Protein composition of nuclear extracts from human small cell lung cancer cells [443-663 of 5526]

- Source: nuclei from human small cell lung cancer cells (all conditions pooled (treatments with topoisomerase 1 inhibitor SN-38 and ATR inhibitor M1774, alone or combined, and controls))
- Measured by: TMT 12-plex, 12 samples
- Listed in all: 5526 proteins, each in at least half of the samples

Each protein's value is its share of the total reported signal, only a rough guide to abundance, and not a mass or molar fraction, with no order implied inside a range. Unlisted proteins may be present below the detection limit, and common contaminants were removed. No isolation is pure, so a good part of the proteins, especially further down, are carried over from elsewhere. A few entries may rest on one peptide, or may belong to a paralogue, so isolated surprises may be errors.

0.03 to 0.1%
- ATP-binding cassette sub-family E member 1 (ABCE1) — usual location: cytoplasm and mitochondrion
- Palmitoyl-protein thioesterase ABHD10, mitochondrial (ABHD10) — usual location: mitochondrion
- Medium-chain specific acyl-CoA dehydrogenase, mitochondrial (ACADM) — usual location: mitochondrion
- Aconitate hydratase, mitochondrial (ACO2) — usual location: mitochondrion
- Fatty acid CoA ligase Acsl3 (ACSL3) — usual location: mitochondrion and peroxisome
- Alpha-actinin-4 (ACTN4) — usual location: nucleus and cytoplasm
- Actin-related protein 3 (ACTR3) — usual location: cytoplasm and cytoskeleton
- Activity-dependent neuroprotector homeobox protein (ADNP) — usual location: nucleus and chromosome
- Adenosylhomocysteinase (AHCY) — usual location: cytoplasm and melanosome
- Apoptosis-inducing factor 1, mitochondrial (AIFM1) — usual location: mitochondrion and cytoplasm
- Aldo-keto reductase family 1 member C2 (AKR1C2) — usual location: cytoplasm and cytosol
- Aldehyde dehydrogenase 1A1 (ALDH1A1) — usual location: cytoplasm and cytosol
- Acidic leucine-rich nuclear phosphoprotein 32 family member B (ANP32B) — usual location: nucleus and cytoplasm
- AT-rich interactive domain-containing protein 1A (ARID1A) — usual location: nucleus
- ATPase family AAA domain-containing protein 3A (ATAD3A) — usual location: mitochondrion
- V-type proton ATPase catalytic subunit A (ATP6V1A) — usual location: cytoplasm and cytosol
- V-type proton ATPase subunit B, brain isoform (ATP6V1B2) — usual location: apical cell membrane and melanosome
- Barrier-to-autointegration factor (BANF1) — usual location: nucleus and chromosome
- B-cell receptor-associated protein 31 (BCAP31) — usual location: endoplasmic reticulum
- Ribosome biogenesis protein BMS1 homolog (BMS1) — usual location: nucleus and nucleolus
- TATA-binding protein-associated factor 172 (BTAF1) — usual location: nucleus
- Cyclin-dependent kinase 1 (CDK1) — usual location: nucleus and cytoplasm
- CCAAT/enhancer-binding protein zeta (CEBPZ) — usual location: nucleus
- Centromere protein F (CENPF) — usual location: cytoplasm and perinuclear region
- Centromere protein V (CENPV) — usual location: chromosome and centromere
- Chromosome alignment-maintaining phosphoprotein 1 (CHAMP1) — usual location: nucleus and chromosome
- Calcium homeostasis endoplasmic reticulum protein (CHERP) — usual location: cytoplasm and perinuclear region
- Chromatin target of PRMT1 protein (CHTOP) — usual location: nucleus and nucleolus
- Creatine kinase U-type, mitochondrial (CKMT1A) — usual location: mitochondrion
- CLIP-associating protein 1 (CLASP1) — usual location: cytoplasm and cytoskeleton
- Coatomer subunit alpha (COPA) — usual location: cytoplasm and Golgi
- Coatomer subunit beta' (COPB2) — usual location: cytoplasm and cytosol
- Coronin-1C (CORO1C) — usual location: cell membrane and cell projection
- Coronin-7 (CORO7) — usual location: Golgi and cytoplasmic vesicle
- Cleavage and polyadenylation specificity factor subunit 1 (CPSF1) — usual location: nucleus and nucleoplasm
- Cleavage and polyadenylation specificity factor subunit 2 (CPSF2) — usual location: nucleus
- Cleavage and polyadenylation specificity factor subunit 7 (CPSF7) — usual location: nucleus and cytoplasm
- Cleavage stimulation factor subunit 2 tau variant (CSTF2T) — usual location: nucleus
- Cleavage stimulation factor subunit 3 (CSTF3) — usual location: nucleus
- Cullin-4B (CUL4B) — usual location: cytoplasm and nucleus
- Dynactin subunit 1 (DCTN1) — usual location: cytoplasm and cytoskeleton
- Dynactin subunit 2 (DCTN2) — usual location: cytoplasm and cytoskeleton
- ATP-dependent RNA helicase DDX19B (DDX19B) — usual location: cytoplasm and nucleus
- Probable ATP-dependent RNA helicase DDX27 (DDX27) — usual location: nucleus and nucleolus
- Spliceosome RNA helicase DDX39B (DDX39B) — usual location: nucleus and cytoplasm
- ATP-dependent RNA helicase DDX42 (DDX42) — usual location: cytoplasm and nucleus
- ATP-dependent RNA helicase DDX54 (DDX54) — usual location: nucleus and nucleolus
- ATP-dependent DNA/RNA helicase DHX36 (DHX36) — usual location: nucleus and cytoplasm
- DnaJ homolog subfamily B member 11 (DNAJB11) — usual location: endoplasmic reticulum
- Dynamin-1-like protein (DNM1L) — usual location: cytoplasm and cytosol
- Dihydropyrimidinase-related protein 3 (DPYSL3) — usual location: cytoplasm and cell projection
- Cytoplasmic dynein 1 intermediate chain 2 (DYNC1I2) — usual location: cytoplasm and cytoskeleton
- Probable rRNA-processing protein EBP2 (EBNA1BP2) — usual location: nucleus and nucleolus
- Delta(3,5)-Delta(2,4)-dienoyl-CoA isomerase, mitochondrial (ECH1) — usual location: mitochondrion and peroxisome
- Elongation factor 1-alpha 2 (EEF1A2) — usual location: endoplasmic reticulum
- Eukaryotic translation initiation factor 3 subunit A (EIF3A) — usual location: cytoplasm
- Eukaryotic translation initiation factor 4B (EIF4B)
- Eukaryotic translation initiation factor 5B (EIF5B) — usual location: cytoplasm
- ELAV-like protein 1 (ELAVL1) — usual location: cytoplasm and nucleus
- Bifunctional glutamate/proline--tRNA ligase (EPRS1) — usual location: cytoplasm and cytosol
- Extended synaptotagmin-1 (ESYT1) — usual location: endoplasmic reticulum and cell membrane
- Squalene synthase (FDFT1) — usual location: endoplasmic reticulum
- Fumarate hydratase, mitochondrial (FH) — usual location: mitochondrion and cytoplasm
- Flotillin-1 (FLOT1) — usual location: cell membrane and endosome
- Flotillin-2 (FLOT2) — usual location: cell membrane and membrane
- Fascin (FSCN1) — usual location: cytoplasm and cytosol
- Rab GDP dissociation inhibitor alpha (GDI1) — usual location: cytoplasm and Golgi
- Elongation factor G, mitochondrial (GFM1) — usual location: mitochondrion
- Glutamine--fructose-6-phosphate aminotransferase [isomerizing] 1 (GFPT1)
- Glutamate dehydrogenase 1, mitochondrial (GLUD1) — usual location: mitochondrion and endoplasmic reticulum
- Cytokine-like nuclear factor N-PAC (GLYR1) — usual location: nucleus and chromosome
- Guanine nucleotide-binding protein G(s) subunit alpha isoforms short (GNAS) — usual location: cell membrane
- Guanine nucleotide-binding protein G(I)/G(S)/G(T) subunit beta-2 (GNB2) — usual location: cytoplasm and perinuclear region
- Guanine nucleotide-binding protein-like 3 (GNL3) — usual location: nucleus and nucleolus
- Aspartate aminotransferase, mitochondrial (GOT2) — usual location: mitochondrion and cell membrane
- Glycerol-3-phosphate dehydrogenase, mitochondrial (GPD2) — usual location: mitochondrion
- Glucose-6-phosphate isomerase (GPI) — usual location: cytoplasm and secreted
- General transcription factor 3C polypeptide 3 (GTF3C3) — usual location: nucleus
- General transcription factor 3C polypeptide 4 (GTF3C4) — usual location: nucleus
- HEAT repeat-containing protein 1 (HEATR1) — usual location: nucleus and nucleolus
- Hexokinase-2 (HK2) — usual location: mitochondrion and cytoplasm
- Helicase-like transcription factor (HLTF) — usual location: cytoplasm and nucleus
- High mobility group protein B3 (HMGB3) — usual location: nucleus and chromosome
- Heterogeneous nuclear ribonucleoprotein L-like (HNRNPLL)
- Heterochromatin protein 1-binding protein 3 (HP1BP3) — usual location: nucleus and chromosome
- 3-hydroxyacyl-CoA dehydrogenase type-2 (HSD17B10) — usual location: mitochondrion
- Peroxisomal multifunctional enzyme type 2 (HSD17B4) — usual location: peroxisome
- 10 kDa heat shock protein, mitochondrial (HSPE1) — usual location: mitochondrion
- Isocitrate dehydrogenase [NADP], mitochondrial (IDH2) — usual location: mitochondrion
- Protein Red (IK) — usual location: nucleus and nucleoplasm
- Inverted formin-2 (INF2) — usual location: cytoplasm and perinuclear region
- Importin-5 (IPO5) — usual location: cytoplasm and nucleus
- Importin-7 (IPO7) — usual location: cytoplasm and nucleus
- Ras GTPase-activating-like protein IQGAP1 (IQGAP1) — usual location: cell membrane and nucleus
- Lysine-specific demethylase 3B (KDM3B) — usual location: nucleus
- Kinesin-like protein KIF11 (KIF11) — usual location: cytoplasm and cytoskeleton
- Kinesin-like protein KIF2A (KIF2A) — usual location: cytoplasm and cytoskeleton
- Kinectin (KTN1) — usual location: endoplasmic reticulum
- Delta(14)-sterol reductase LBR (LBR) — usual location: nucleus and endoplasmic reticulum
- Mitochondrial proton/calcium exchanger protein (LETM1) — usual location: mitochondrion
- DNA ligase 3 (LIG3) — usual location: mitochondrion and nucleus
- LIM domain and actin-binding protein 1 (LIMA1) — usual location: cytoplasm and cell junction
- LIM domain only protein 7 (LMO7)
- Leucine-rich repeat-containing protein 59 (LRRC59) — usual location: microsome membrane and endoplasmic reticulum
- Core histone macro-H2A.2 (MACROH2A2) — usual location: nucleus and chromosome
- Protein mago nashi homolog (MAGOH) — usual location: nucleus and cytoplasm
- Microtubule-associated protein RP/EB family member 2 (MAPRE2) — usual location: cytoplasm and cytoskeleton
- MARCKS-related protein (MARCKSL1) — usual location: cytoplasm and cytoskeleton
- Midasin (MDN1) — usual location: nucleus and nucleolus
- NAD-dependent malic enzyme, mitochondrial (ME2) — usual location: mitochondrion
- Large ribosomal subunit protein bL12m (MRPL12) — usual location: mitochondrion
- Monofunctional C1-tetrahydrofolate synthase, mitochondrial (MTHFD1L) — usual location: mitochondrion
- Unconventional myosin-Ic (MYO1C) — usual location: cytoplasm and nucleus
- Unconventional myosin-VI (MYO6) — usual location: Golgi and nucleus
- Condensin complex subunit 2 (NCAPH) — usual location: nucleus and cytoplasm
- Nuclear receptor coactivator 5 (NCOA5) — usual location: nucleus
- NAD(P) transhydrogenase, mitochondrial (NNT) — usual location: mitochondrion
- Nucleolar complex protein 3 homolog (NOC3L) — usual location: nucleus and nucleolus
- 28S rRNA (cytosine(4447)-C(5))-methyltransferase (NOP2) — usual location: nucleus and nucleolus
- Histone-lysine N-methyltransferase NSD2 (NSD2) — usual location: nucleus and chromosome
- Vesicle-fusing ATPase (NSF) — usual location: cytoplasm
- Nucleobindin-2 (NUCB2) — usual location: Golgi and membrane
- Nuclear pore complex protein Nup88 (NUP88) — usual location: nucleus and nuclear pore complex
- Polyadenylate-binding protein 1 (PABPC1) — usual location: cytoplasm and stress granule
- Bifunctional phosphoribosylaminoimidazole carboxylase/phosphoribosylaminoimidazole succinocarboxamide synthetase (PAICS)
- Poly(rC)-binding protein 2 (PCBP2) — usual location: nucleus and cytoplasm
- Phosphoenolpyruvate carboxykinase [GTP], mitochondrial (PCK2) — usual location: mitochondrion
- Protein-L-isoaspartate(D-aspartate) O-methyltransferase (PCMT1) — usual location: cytoplasm and cytosol
- Profilin-1 (PFN1) — usual location: cytoplasm and cytoskeleton
- D-3-phosphoglycerate dehydrogenase (PHGDH)
- Presequence protease, mitochondrial (PITRM1) — usual location: mitochondrion
- 1-phosphatidylinositol 4,5-bisphosphate phosphodiesterase beta-4 (PLCB4) — usual location: cell membrane
- DNA-directed RNA polymerase II subunit RPB2 (POLR2B) — usual location: nucleus
- Liprin-alpha-1 (PPFIA1) — usual location: cytoplasm and cell cortex
- Peptidyl-prolyl cis-trans isomerase F, mitochondrial (PPIF) — usual location: mitochondrion
- Serine/threonine-protein phosphatase 2A catalytic subunit alpha isoform (PPP2CA) — usual location: cytoplasm and nucleus
- Peroxiredoxin-5, mitochondrial (PRDX5) — usual location: mitochondrion and cytoplasm
- Serine/threonine-protein kinase PRP4 homolog (PRP4K) — usual location: nucleus and chromosome
- U4/U6 small nuclear ribonucleoprotein Prp3 (PRPF3) — usual location: nucleus
- Pre-mRNA-processing factor 40 homolog A (PRPF40A) — usual location: nucleus
- 26S proteasome non-ATPase regulatory subunit 1 (PSMD1)
- 26S proteasome non-ATPase regulatory subunit 2 (PSMD2)
- 26S proteasome non-ATPase regulatory subunit 3 (PSMD3)
- Paraspeckle component 1 (PSPC1) — usual location: nucleus and nucleolus
- Polypyrimidine tract-binding protein 2 (PTBP2) — usual location: nucleus
- Glycogen phosphorylase, brain form (PYGB)
- Ras-related protein Rab-3B (RAB3B) — usual location: cell membrane and Golgi
- Small ribosomal subunit protein RACK1 (RACK1) — usual location: cell membrane and cytoplasm
- Ran-specific GTPase-activating protein (RANBP1)
- RNA-binding protein 12B (RBM12B)
- Retinol-binding protein 1 (RBP1) — usual location: cytoplasm and lipid droplet
- Reticulocalbin-2 (RCN2) — usual location: endoplasmic reticulum
- Radixin (RDX) — usual location: cell membrane and cytoplasm
- Replication factor C subunit 1 (RFC1) — usual location: nucleus
- Replication factor C subunit 2 (RFC2) — usual location: nucleus
- Replication factor C subunit 4 (RFC4) — usual location: nucleus
- Transforming protein RhoA (RHOA) — usual location: cell membrane and cytoplasm
- E3 ubiquitin-protein ligase BRE1B (RNF40) — usual location: nucleus
- Replication protein A 70 kDa DNA-binding subunit (RPA1) — usual location: nucleus and pml body
- Large ribosomal subunit protein uL11 (RPL12) — usual location: cytoplasm
- Large ribosomal subunit protein eL13 (RPL13) — usual location: cytoplasm
- Large ribosomal subunit protein eL18 (RPL18) — usual location: cytoplasm and cytosol
- Large ribosomal subunit protein uL23 (RPL23A) — usual location: cytoplasm and nucleus
- Large ribosomal subunit protein uL4 (RPL4) — usual location: cytoplasm
- Large ribosomal subunit protein uL6 (RPL9) — usual location: cytoplasm
- Large ribosomal subunit protein P2 (RPLP2)
- Small ribosomal subunit protein eS12 (RPS12) — usual location: cytoplasm and nucleus
- Small ribosomal subunit protein uS9 (RPS16) — usual location: cytoplasm and nucleus
- Small ribosomal subunit protein uS5 (RPS2) — usual location: cytoplasm and nucleus
- Small ribosomal subunit protein uS12 (RPS23) — usual location: cytoplasm and cytosol
- Ubiquitin-ribosomal protein eS31 fusion protein (RPS27A) — usual location: cytoplasm and nucleus
- Small ribosomal subunit protein uS7 (RPS5) — usual location: cytoplasm and nucleus
- Small ribosomal subunit protein eS6 (RPS6) — usual location: cytoplasm and nucleus
- Small ribosomal subunit protein eS8 (RPS8) — usual location: cytoplasm and membrane
- Small ribosomal subunit protein uS4 (RPS9) — usual location: cytoplasm and nucleus
- Ribosomal RNA processing protein 1 homolog A (RRP1) — usual location: nucleus and nucleolus
- Ribosomal RNA processing protein 1 homolog B (RRP1B) — usual location: nucleus and nucleolus
- Ribosome biogenesis regulatory protein homolog (RRS1) — usual location: nucleus and nucleolus
- SAP domain-containing ribonucleoprotein (SARNP) — usual location: nucleus
- Secretogranin-2 (SCG2) — usual location: secreted
- Septin-2 (SEPTIN2) — usual location: cytoplasm and cytoskeleton
- Protein SET (SET) — usual location: cytoplasm and cytosol
- Splicing factor 1 (SF1) — usual location: nucleus
- Electrogenic aspartate/glutamate antiporter SLC25A13, mitochondrial (SLC25A13) — usual location: mitochondrion
- Solute carrier family 25 member 3 (SLC25A3) — usual location: mitochondrion
- Small nuclear ribonucleoprotein-associated proteins B and B' (SNRPB) — usual location: cytoplasm and cytosol
- Small nuclear ribonucleoprotein Sm D2 (SNRPD2) — usual location: cytoplasm and cytosol
- Protein SON (SON) — usual location: nucleus
- Signal recognition particle subunit SRP54 (SRP54) — usual location: nucleus and cytoplasm
- Signal recognition particle subunit SRP68 (SRP68) — usual location: cytoplasm and nucleus
- Signal recognition particle subunit SRP72 (SRP72) — usual location: cytoplasm and endoplasmic reticulum
- Serine/arginine repetitive matrix protein 2 (SRRM2) — usual location: nucleus
- Serine/arginine-rich splicing factor 6 (SRSF6) — usual location: nucleus
- Lupus La protein (SSB) — usual location: nucleus
- Cohesin subunit SA-1 (STAG1) — usual location: nucleus and chromosome
- Stomatin-like protein 2, mitochondrial (STOML2) — usual location: cell membrane and mitochondrion
- Transcription elongation factor SPT5 (SUPT5H) — usual location: nucleus
- Symplekin (SYMPK) — usual location: cytoplasm and cytoskeleton
- Threonine--tRNA ligase 1, cytoplasmic (TARS1) — usual location: cytoplasm
- Tubulin-folding cofactor B (TBCB) — usual location: cytoplasm and cytoskeleton
- Transducin beta-like protein 3 (TBL3) — usual location: nucleus and nucleolus
- Transcription elongation factor A protein 1 (TCEA1) — usual location: nucleus
- Transcription elongation regulator 1 (TCERG1) — usual location: nucleus
- THO complex subunit 1 (THOC1) — usual location: nucleus and nucleoplasm
- Thyroid hormone receptor-associated protein 3 (THRAP3) — usual location: nucleus and nucleoplasm
- Thymocyte nuclear protein 1 (THYN1) — usual location: nucleus
- Transportin-1 (TNPO1) — usual location: cytoplasm and nucleus
- Tropomyosin alpha-4 chain (TPM4) — usual location: cytoplasm and cytoskeleton
- Transformation/transcription domain-associated protein (TRRAP) — usual location: nucleus
- Tubulin beta-2B chain (TUBB2B) — usual location: cytoplasm and cytoskeleton
- Thioredoxin-like protein 1 (TXNL1) — usual location: cytoplasm and nucleus
- E3 ubiquitin-protein ligase UHRF1 (UHRF1) — usual location: nucleus
- Cytochrome b-c1 complex subunit 1, mitochondrial (UQCRC1) — usual location: mitochondrion
- Cytochrome b-c1 complex subunit Rieske, mitochondrial (UQCRFS1) — usual location: mitochondrion
- U3 small nucleolar RNA-associated protein 14 homolog A (UTP14A) — usual location: nucleus and nucleolus
- Vesicle-associated membrane protein-associated protein A (VAPA) — usual location: endoplasmic reticulum and cell membrane
- Wings apart-like protein homolog (WAPL) — usual location: nucleus and chromosome
- WD repeat-containing protein 3 (WDR3) — usual location: nucleus and nucleolus
- Pre-mRNA-splicing factor SYF1 (XAB2) — usual location: nucleus
- Zinc finger MYM-type protein 3 (ZMYM3) — usual location: nucleus
- Zinc finger protein 512 (ZNF512) — usual location: nucleus